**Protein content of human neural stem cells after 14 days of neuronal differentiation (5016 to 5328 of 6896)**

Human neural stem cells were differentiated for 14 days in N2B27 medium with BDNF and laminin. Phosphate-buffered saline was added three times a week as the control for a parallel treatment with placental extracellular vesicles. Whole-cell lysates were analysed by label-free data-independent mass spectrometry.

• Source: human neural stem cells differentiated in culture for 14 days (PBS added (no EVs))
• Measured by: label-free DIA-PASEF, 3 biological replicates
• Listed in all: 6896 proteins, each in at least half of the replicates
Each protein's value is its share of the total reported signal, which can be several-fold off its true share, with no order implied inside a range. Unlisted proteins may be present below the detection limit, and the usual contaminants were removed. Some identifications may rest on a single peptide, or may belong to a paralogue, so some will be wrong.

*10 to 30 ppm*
symbol,accession,protein
ABCB6,Q9NP58,ATP-binding cassette sub-family B member 6
ABHD17B,Q5VST6,Alpha/beta hydrolase domain-containing protein 17B
ACAD11,Q709F0,Acyl-CoA dehydrogenase family member 11
ACTMAP,Q5BKX5,Actin maturation protease
ACTR3B,Q9P1U1,Actin-related protein 3B
AFG2B,Q9BVQ7,ATPase family gene 2 protein homolog B
AGTPBP1,Q9UPW5,Cytosolic carboxypeptidase 1
ALG3,Q92685,"Dol-P-Man:Man(5)GlcNAc(2)-PP-Dol alpha-1,3-mannosyltransferase"
ALK,Q9UM73,ALK tyrosine kinase receptor
AMER2,Q8N7J2,APC membrane recruitment protein 2
AMOT,Q4VCS5,Angiomotin
ANAPC1,Q9H1A4,Anaphase-promoting complex subunit 1
ANAPC10,Q9UM13,Anaphase-promoting complex subunit 10
ANAPC2,Q9UJX6,Anaphase-promoting complex subunit 2
ANAPC4,Q9UJX5,Anaphase-promoting complex subunit 4
ANKRD13A,Q8IZ07,Ankyrin repeat domain-containing protein 13A
AP5Z1,O43299,AP-5 complex subunit zeta-1
APC2,O95996,Adenomatous polyposis coli protein 2
ARFGAP3,Q9NP61,ADP-ribosylation factor GTPase-activating protein 3
ARHGAP39,Q9C0H5,Rho GTPase-activating protein 39
ARHGEF1,Q92888,Rho guanine nucleotide exchange factor 1
ARID5B,Q14865,AT-rich interactive domain-containing protein 5B
ASIC4,Q96FT7,Acid-sensing ion channel 4
ATG2B,Q96BY7,Autophagy-related protein 2 homolog B
ATG5,Q9H1Y0,Autophagy protein 5
ATP1A2,P50993,Sodium/potassium-transporting ATPase subunit alpha-2
BCAP29,Q9UHQ4,B-cell receptor-associated protein 29
BCAS3,Q9H6U6,BCAS3 microtubule associated cell migration factor
BCL10,O95999,B-cell lymphoma/leukemia 10
BET1,O15155,BET1 homolog
BIRC2,Q13490,Baculoviral IAP repeat-containing protein 2
BRMS1L,Q5PSV4,Breast cancer metastasis-suppressor 1-like protein
BRSK1,Q8TDC3,Serine/threonine-protein kinase BRSK1
BTF3,P20290,Transcription factor BTF3
C1GALT1,Q9NS00,Glycoprotein-N-acetylgalactosamine 3-beta-galactosyltransferase 1
C1QL4,Q86Z23,Complement C1q-like protein 4
CABLES2,Q9BTV7,CDK5 and ABL1 enzyme substrate 2
CALB1,P05937,Calbindin
CAMK1D,Q8IU85,Calcium/calmodulin-dependent protein kinase type 1D
CAPN7,Q9Y6W3,Calpain-7
CCDC90B,Q9GZT6,"Coiled-coil domain-containing protein 90B, mitochondrial"
CD44,P16070,CD44 antigen
CD58,P19256,Lymphocyte function-associated antigen 3
CDC42BPA,Q5VT25,Serine/threonine-protein kinase MRCK alpha
CDC42EP1,Q00587,Cdc42 effector protein 1
CDK16,Q00536,Cyclin-dependent kinase 16
CDK2AP1,O14519,Cyclin-dependent kinase 2-associated protein 1
CELSR3,Q9NYQ7,Cadherin EGF LAG seven-pass G-type receptor 3
CENPB,P07199,Major centromere autoantigen B
CERS2,Q96G23,Ceramide synthase 2
CFAP298,P57076,Cilia- and flagella-associated protein 298
CHD1,O14646,Chromodomain-helicase-DNA-binding protein 1
CHD2,O14647,Chromodomain-helicase-DNA-binding protein 2
CHMP2B,Q9UQN3,Charged multivesicular body protein 2b
CHTF18,Q8WVB6,Chromosome transmission fidelity protein 18 homolog
CLSTN1,O94985,Calsyntenin-1
CMSS1,Q9BQ75,Protein CMSS1
CNIH2,Q6PI25,Protein cornichon homolog 2
CNIH4,Q9P003,Protein cornichon homolog 4
CNNM3,Q8NE01,Metal transporter CNNM3
CNTN5,O94779,Contactin-5
CNTNAP5,Q8WYK1,Contactin-associated protein-like 5
COA4,Q9NYJ1,"Cytochrome c oxidase assembly factor 4 homolog, mitochondrial"
COG6,Q9Y2V7,Conserved oligomeric Golgi complex subunit 6
COL11A1,P12107,Collagen alpha-1(XI) chain
COL4A2,P08572,Collagen alpha-2(IV) chain
COMMD7,Q86VX2,COMM domain-containing protein 7
COQ8B,Q96D53,"Atypical kinase COQ8B, mitochondrial"
COX19,Q49B96,Cytochrome c oxidase assembly protein COX19
CRYBA1,P05813,Beta-crystallin A3
CXorf38,Q8TB03,Uncharacterized protein CXorf38
CXXC1,Q9P0U4,CXXC-type zinc finger protein 1
CYBC1,Q9BQA9,Cytochrome b-245 chaperone 1
DCAF5,Q96JK2,DDB1- and CUL4-associated factor 5
DENND2B,P78524,DENN domain-containing protein 2B
DHRS7B,Q6IAN0,Dehydrogenase/reductase SDR family member 7B
DHX37,Q8IY37,Probable ATP-dependent RNA helicase DHX37
DHX40,Q8IX18,Probable ATP-dependent RNA helicase DHX40
DNTTIP2,Q5QJE6,Deoxynucleotidyltransferase terminal-interacting protein 2
DOHH,Q9BU89,Deoxyhypusine hydroxylase
EBAG9,O00559,Receptor-binding cancer antigen expressed on SiSo cells
EBF1,Q9UH73,Transcription factor COE1
EID2,Q8N6I1,EP300-interacting inhibitor of differentiation 2
ELOVL1,Q9BW60,Very long chain fatty acid elongase 1
ENTPD4,Q9Y227,Ectonucleoside triphosphate diphosphohydrolase 4
EPHX2,P34913,Bifunctional epoxide hydrolase 2
EPS8,Q12929,Epidermal growth factor receptor kinase substrate 8
ERAL1,O75616,"GTPase Era, mitochondrial"
EXOG,Q9Y2C4,"Nuclease EXOG, mitochondrial"
FAM234A,Q9H0X4,Protein FAM234A
FAM32A,Q9Y421,Protein FAM32A
FAM8A1,Q9UBU6,Protein FAM8A1
FBLN1,P23142,Fibulin-1
FBXL16,Q8N461,F-box/LRR-repeat protein 16
FBXO42,Q6P3S6,F-box only protein 42
FN3KRP,Q9HA64,Ketosamine-3-kinase
FRMD5,Q7Z6J6,FERM domain-containing protein 5
FZD2,Q14332,Frizzled-2
GAB1,Q13480,GRB2-associated-binding protein 1
GABARAPL1,Q9H0R8,Gamma-aminobutyric acid receptor-associated protein-like 1
GEMIN6,Q8WXD5,Gem-associated protein 6
GLCCI1,Q86VQ1,Glucocorticoid-induced transcript 1 protein
GMNN,O75496,Geminin
GNL3L,Q9NVN8,Guanine nucleotide-binding protein-like 3-like protein
GNPDA2,Q8TDQ7,Glucosamine-6-phosphate deaminase 2
GNPNAT1,Q96EK6,Glucosamine 6-phosphate N-acetyltransferase
GPATCH8,Q9UKJ3,G patch domain-containing protein 8
GPRASP2,Q96D09,G-protein coupled receptor-associated sorting protein 2
GPSM2,P81274,G-protein-signaling modulator 2
HDAC3,O15379,Histone deacetylase 3
HERC4,Q5GLZ8,Probable E3 ubiquitin-protein ligase HERC4
HLTF,Q14527,Helicase-like transcription factor
HMCES,Q96FZ2,Abasic site processing protein HMCES
HMG20B,Q9P0W2,SWI/SNF-related matrix-associated actin-dependent regulator of chromatin subfamily E member 1-related
HSPG2,P98160,Basement membrane-specific heparan sulfate proteoglycan core protein
IFIT5,Q13325,Interferon-induced protein with tetratricopeptide repeats 5
IMP4,Q96G21,U3 small nucleolar ribonucleoprotein protein IMP4
INCENP,Q9NQS7,Inner centromere protein
INTS4,Q96HW7,Integrator complex subunit 4
IQCB1,Q15051,IQ calmodulin-binding motif-containing protein 1
ISY1,Q9ULR0,Pre-mRNA-splicing factor ISY1 homolog
ITGA7,Q13683,Integrin alpha-7
ITPRID2,P28290,Protein ITPRID2
JMJD6,Q6NYC1,Bifunctional arginine demethylase and lysyl-hydroxylase JMJD6
KCNQ2,O43526,Potassium voltage-gated channel subfamily KQT member 2
KCTD1,Q719H9,BTB/POZ domain-containing protein KCTD1
KCTD12,Q96CX2,BTB/POZ domain-containing protein KCTD12
KDM3A,Q9Y4C1,Lysine-specific demethylase 3A
KIAA0513,O60268,Uncharacterized protein KIAA0513
KIFAP3,Q92845,Kinesin-associated protein 3
KIRREL1,Q96J84,Kin of IRRE-like protein 1
LBH,Q53QV2,Protein LBH
LCOR,Q96JN0,Ligand-dependent corepressor
LETMD1,Q6P1Q0,LETM1 domain-containing protein 1
LMO3,Q8TAP4,LIM domain only protein 3
LRIF1,Q5T3J3,Ligand-dependent nuclear receptor-interacting factor 1
LUZP1,Q86V48,Leucine zipper protein 1
LYSMD1,Q96S90,LysM and putative peptidoglycan-binding domain-containing protein 1
MAD2L2,Q9UI95,Mitotic spindle assembly checkpoint protein MAD2B
MAP4K5,Q9Y4K4,Mitogen-activated protein kinase kinase kinase kinase 5
MAPK7,Q13164,Mitogen-activated protein kinase 7
MAX,P61244,Protein max
MED14,O60244,Mediator of RNA polymerase II transcription subunit 14
MED29,Q9NX70,Mediator of RNA polymerase II transcription subunit 29
MEGF8,Q7Z7M0,Multiple epidermal growth factor-like domains protein 8
MIA2,Q96PC5,Melanoma inhibitory activity protein 2
MIB1,Q86YT6,E3 ubiquitin-protein ligase MIB1
MIEF1,L0R8F8,Mitochondrial ribosome and complex I assembly factor AltMIEF1
MKRN2,Q9H000,E3 ubiquitin-protein ligase makorin-2
MPHOSPH6,Q99547,M-phase phosphoprotein 6
MRPS17,Q9Y2R5,Small ribosomal subunit protein uS17m
MSTO1,Q9BUK6,Protein misato homolog 1
MTHFD2,P13995,"Bifunctional methylenetetrahydrofolate dehydrogenase/cyclohydrolase, mitochondrial"
MTIF2,P46199,"Translation initiation factor IF-2, mitochondrial"
MTRF1L,Q9UGC7,"Peptide chain release factor 1-like, mitochondrial"
MYO3B,Q8WXR4,Myosin-IIIb
NAT14,Q8WUY8,Probable N-acetyltransferase 14
NCAN,O14594,Neurocan core protein
NCBP2AS2,Q69YL0,Protein NCBP2AS2
NCOA2,Q15596,Nuclear receptor coactivator 2
NDEL1,Q9GZM8,Nuclear distribution protein nudE-like 1
NDFIP1,Q9BT67,NEDD4 family-interacting protein 1
NECAP2,Q9NVZ3,Adaptin ear-binding coat-associated protein 2
NEDD1,Q8NHV4,Protein NEDD1
NIPA1,Q7RTP0,Magnesium transporter NIPA1
NKIRAS2,Q9NYR9,NF-kappa-B inhibitor-interacting Ras-like protein 2
NOTCH3,Q9UM47,Neurogenic locus notch homolog protein 3
NR2C2,P49116,Nuclear receptor subfamily 2 group C member 2
NRBF2,Q96F24,Nuclear receptor-binding factor 2
NUDT10,Q8NFP7,Diphosphoinositol polyphosphate phosphohydrolase 3-alpha
NUDT14,O95848,Uridine diphosphate glucose pyrophosphatase NUDT14
OGFOD1,Q8N543,Prolyl 3-hydroxylase OGFOD1
OGFOD3,Q6PK18,2-oxoglutarate and iron-dependent oxygenase domain-containing protein 3
ORC3,Q9UBD5,Origin recognition complex subunit 3
ORC6,Q9Y5N6,Origin recognition complex subunit 6
OSBPL11,Q9BXB4,Oxysterol-binding protein-related protein 11
OTULINL,Q9NUU6,Inactive ubiquitin thioesterase OTULINL
PAWR,Q96IZ0,PRKC apoptosis WT1 regulator protein
PAXIP1,Q6ZW49,PAX-interacting protein 1
PDCD2,Q16342,Programmed cell death protein 2
PEX1,O43933,Peroxisomal ATPase PEX1
PFKFB3,Q16875,"6-phosphofructo-2-kinase/fructose-2,6-bisphosphatase 3"
PIANP,Q8IYJ0,PILR alpha-associated neural protein
PIAS2,O75928,E3 SUMO-protein ligase PIAS2
PIGG,Q5H8A4,"GPI ethanolamine phosphate transferase 2, catalytic subunit"
PIGH,Q14442,Phosphatidylinositol N-acetylglucosaminyltransferase subunit H
PIGX,Q8TBF5,"GPI alpha-1,4-mannosyltransferase I, stabilizing subunit"
PIK3R4,Q99570,Phosphoinositide 3-kinase regulatory subunit 4
PKIG,Q9Y2B9,cAMP-dependent protein kinase inhibitor gamma
PKNOX1,P55347,Homeobox protein PKNOX1
PLCL1,Q15111,Inactive phospholipase C-like protein 1
PMM1,Q92871,Phosphomannomutase 1
PNPLA6,Q8IY17,Patatin-like phospholipase domain-containing protein 6
POLR1B,Q9H9Y6,DNA-directed RNA polymerase I subunit RPA2
POLR1F,Q3B726,DNA-directed RNA polymerase I subunit RPA43
POP4,O95707,Ribonuclease P protein subunit p29
PROSER1,Q86XN7,Proline and serine-rich protein 1
PRPF18,Q99633,Pre-mRNA-splicing factor 18
PTCD1,O75127,"Pentatricopeptide repeat-containing protein 1, mitochondrial"
PTDSS1,P48651,Phosphatidylserine synthase 1
PTP4A2,Q12974,Protein tyrosine phosphatase type IVA 2
PYGL,P06737,"Glycogen phosphorylase, liver form"
Q6ZSR9,Q6ZSR9,Uncharacterized protein FLJ45252
RAB28,P51157,Ras-related protein Rab-28
RABGAP1L,Q5R372,Rab GTPase-activating protein 1-like
RAI1,Q7Z5J4,Retinoic acid-induced protein 1
RB1CC1,Q8TDY2,RB1-inducible coiled-coil protein 1
RBM28,Q9NW13,RNA-binding protein 28
RBM34,P42696,RNA-binding protein 34
RBMX2,Q9Y388,"RNA-binding motif protein, X-linked 2"
RBMXL1,Q96E39,"RNA binding motif protein, X-linked-like-1"
RC3H1,Q5TC82,Roquin-1
RCHY1,Q96PM5,RING finger and CHY zinc finger domain-containing protein 1
RHBDD3,Q9Y3P4,Rhomboid domain-containing protein 3
RILPL1,Q5EBL4,RILP-like protein 1
RIOK1,Q9BRS2,Serine/threonine-protein kinase RIO1
RIOK3,O14730,Serine/threonine-protein kinase RIO3
RIOX1,Q9H6W3,Ribosomal oxygenase 1
RIPK1,Q13546,Receptor-interacting serine/threonine-protein kinase 1
RNF167,Q9H6Y7,E3 ubiquitin-protein ligase RNF167
RNF170,Q96K19,E3 ubiquitin-protein ligase RNF170
ROBO3,Q96MS0,Roundabout homolog 3
RPUSD2,Q8IZ73,Pseudouridylate synthase RPUSD2
RUFY2,Q8WXA3,RUN and FYVE domain-containing protein 2
RUNDC3A,Q59EK9,RUN domain-containing protein 3A
S100A11,P31949,Protein S100-A11
SAMD4B,Q5PRF9,Protein Smaug homolog 2
SBNO1,A3KN83,Protein strawberry notch homolog 1
SCAF11,Q99590,Protein SCAF11
SCAMP2,O15127,Secretory carrier-associated membrane protein 2
SCRN2,Q96FV2,Secernin-2
SDK1,Q7Z5N4,Protein sidekick-1
SELENOW,P63302,Selenoprotein W
SEMA4C,Q9C0C4,Semaphorin-4C
SEPTIN10,Q9P0V9,Septin-10
SGSH,P51688,N-sulphoglucosamine sulphohydrolase
SHKBP1,Q8TBC3,SH3KBP1-binding protein 1
SIRT6,Q8N6T7,NAD-dependent protein deacylase sirtuin-6
SKP2,Q13309,S-phase kinase-associated protein 2
SLAIN1,Q8ND83,SLAIN motif-containing protein 1
SLC22A23,A1A5C7,Solute carrier family 22 member 23
SLC25A25,Q6KCM7,Mitochondrial adenyl nucleotide antiporter SLC25A25
SLC38A10,Q9HBR0,Solute carrier family 38 member 10
SLC8A1,P32418,Sodium/calcium exchanger 1
SLC8A2,Q9UPR5,Sodium/calcium exchanger 2
SMC5,Q8IY18,Structural maintenance of chromosomes protein 5
SMC6,Q96SB8,Structural maintenance of chromosomes protein 6
SMIM12,Q96EX1,Small integral membrane protein 12
SOBP,A7XYQ1,Sine oculis-binding protein homolog
SPC25,Q9HBM1,Kinetochore protein Spc25
SPINDOC,Q9BUA3,Spindlin interactor and repressor of chromatin-binding protein
STIM1,Q13586,Stromal interaction molecule 1
STX18,Q9P2W9,Syntaxin-18
SULF2,Q8IWU5,Extracellular sulfatase Sulf-2
SURF1,Q15526,Surfeit locus protein 1
SYN3,O14994,Synapsin-3
TAF8,Q7Z7C8,Transcription initiation factor TFIID subunit 8
TAMM41,Q96BW9,"Phosphatidate cytidylyltransferase, mitochondrial"
TBC1D10A,Q9BXI6,TBC1 domain family member 10A
TBC1D4,O60343,TBC1 domain family member 4
TBK1,Q9UHD2,Serine/threonine-protein kinase TBK1
TBRG4,Q969Z0,FAST kinase domain-containing protein 4
TDP1,Q9NUW8,Tyrosyl-DNA phosphodiesterase 1
TECPR2,O15040,Tectonin beta-propeller repeat-containing protein 2
TFB2M,Q9H5Q4,"Dimethyladenosine transferase 2, mitochondrial"
TGFBRAP1,Q8WUH2,Transforming growth factor-beta receptor-associated protein 1
TIMM29,Q9BSF4,Mitochondrial import inner membrane translocase subunit Tim29
TMEM181,Q9P2C4,Transmembrane protein 181
TMEM259,Q4ZIN3,Membralin
TOX2,Q96NM4,TOX high mobility group box family member 2
TP53BP2,Q13625,Apoptosis-stimulating of p53 protein 2
TRAPPC2L,Q9UL33,Trafficking protein particle complex subunit 2-like protein
TRIM67,Q6ZTA4,Tripartite motif-containing protein 67
TRMT6,Q9UJA5,tRNA (adenine(58)-N(1))-methyltransferase non-catalytic subunit TRM6
TSC22D4,Q9Y3Q8,TSC22 domain family protein 4
TTBK1,Q5TCY1,Tau-tubulin kinase 1
TTC4,O95801,Tetratricopeptide repeat protein 4
TUT7,Q5VYS8,Terminal uridylyltransferase 7
TXNDC15,Q96J42,Thioredoxin domain-containing protein 15
TXNDC16,Q9P2K2,Thioredoxin domain-containing protein 16
UBE2J1,Q9Y385,Ubiquitin-conjugating enzyme E2 J1
UBE3C,Q15386,Ubiquitin-protein ligase E3C
UBN1,Q9NPG3,Ubinuclein-1
UBP1,Q9NZI7,Upstream-binding protein 1
UBR3,Q6ZT12,E3 ubiquitin-protein ligase UBR3
UGCG,Q16739,Ceramide glucosyltransferase
URB2,Q14146,Unhealthy ribosome biogenesis protein 2 homolog
USE1,Q9NZ43,Vesicle transport protein USE1
USP13,Q92995,Ubiquitin carboxyl-terminal hydrolase 13
VPS26C,O14972,Vacuolar protein sorting-associated protein 26C
VPS37C,A5D8V6,Vacuolar protein sorting-associated protein 37C
WASHC2A,Q641Q2,WASH complex subunit 2A
WDR11,Q9BZH6,WD repeat-containing protein 11
WDR45B,Q5MNZ6,WD repeat domain phosphoinositide-interacting protein 3
WDR75,Q8IWA0,WD repeat-containing protein 75
WWOX,Q9NZC7,WW domain-containing oxidoreductase
XPO6,Q96QU8,Exportin-6
YIF1A,O95070,Protein YIF1A
YJU2,Q9BW85,Splicing factor YJU2
YOD1,Q5VVQ6,Ubiquitin thioesterase OTU1
YPEL5,P62699,Protein yippee-like 5
YY1,P25490,Transcriptional repressor protein YY1
ZBED5,Q49AG3,Zinc finger BED domain-containing protein 5
ZDHHC18,Q9NUE0,Palmitoyltransferase ZDHHC18
ZDHHC3,Q9NYG2,Palmitoyltransferase ZDHHC3
ZFP91,Q96JP5,E3 ubiquitin-protein ligase ZFP91
ZFY/ZFX,P08048,Zinc finger Y-chromosomal protein
ZFYVE27,Q5T4F4,Protrudin
ZNF146,Q15072,Zinc finger protein OZF
ZNF502,Q8TBZ5,Zinc finger protein 502
ZNHIT1,O43257,Zinc finger HIT domain-containing protein 1
ZWILCH,Q9H900,Protein zwilch homolog
ZZEF1,O43149,Zinc finger ZZ-type and EF-hand domain-containing protein 1